# nr2f2 – COUP transcription factor 2, Danio rerio

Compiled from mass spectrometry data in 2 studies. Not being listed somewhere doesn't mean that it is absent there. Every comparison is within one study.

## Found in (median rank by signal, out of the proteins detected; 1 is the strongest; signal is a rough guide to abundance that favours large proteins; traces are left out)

PAC2 cells | no. 2200 of 6400 (1 study)

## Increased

day 28 (late stationary phase) vs day 4 (early exponential phase), in zebrafish PAC2 embryonic cell line cultured cells: 1.8x (n=3)
day 18 (early stationary phase) vs day 7 (mid-exponential phase), in zebrafish PAC2 embryonic cell line cultured cells: 1.5x (n=3)

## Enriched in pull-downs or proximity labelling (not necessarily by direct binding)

telomeric TTAGGG bait pull-down vs scrambled bait pull-down, in nuclear extract of zebrafish BRF41 fibroblast cells: 8.7x (n=4, technical repeats)